TK2 – Thymidine kinase 2 in Equus caballus

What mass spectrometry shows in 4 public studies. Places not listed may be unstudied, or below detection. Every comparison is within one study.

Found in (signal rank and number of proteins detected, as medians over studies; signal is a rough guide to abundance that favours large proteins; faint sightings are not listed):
left atrium | no. 1300 of 2800 (2 studies, 1100 to 1400)
right atrium | no. 1400 of 3000 (1 study)
left ventricle | no. 1400 of 2700 (1 study)
endometrium | no. 1300 of 2000 (1 study)
deep digital flexor tendon | no. 2200 of 3900 (1 study)
superficial digital flexor tendon | no. 2500 of 4600 (1 study)
common digital extensor tendon | no. 2400 of 3800 (1 study)